TG 18:2_22:5_22:6

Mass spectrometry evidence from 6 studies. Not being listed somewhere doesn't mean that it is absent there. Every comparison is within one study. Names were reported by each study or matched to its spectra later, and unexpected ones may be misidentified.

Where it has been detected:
liver (Mus musculus): 2 studies
whole body (Haemonchus contortus): 1 study
adrenal gland (Mus musculus): 1 study
brown adipose tissue (Mus musculus): 1 study
kidney (Mus musculus): 1 study
skeletal muscle (Mus musculus): 1 study
testis (Mus musculus): 1 study
retina (Mus musculus): 1 study
heart (Mus musculus): 1 study
blood plasma (Rattus norvegicus): 1 study

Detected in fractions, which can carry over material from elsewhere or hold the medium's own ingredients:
heart, mitochondria (Mus musculus): 1 study

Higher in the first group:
maternal LPS (12 h) vs vehicle, in liver of female fetuses of C57BL/6JRj mice at gestation day 17: 2.5x (n=8)

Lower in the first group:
after meal vs before meal, control low-fat diet, in blood plasma of rats fed a low-fat control diet: 2.6x (n=10)
after meal vs before meal, high-fat diet, in blood plasma of rats fed a high-fat diet: 3.1x (n=10)
Fads2 knockout vs wild type, in brown adipose tissue of 8-10 week old male C57BL/6J mice: 3.2x (n=3)
Fads2 knockout vs wild type, in liver of 8-10 week old male C57BL/6J mice: 3.6x (n=3)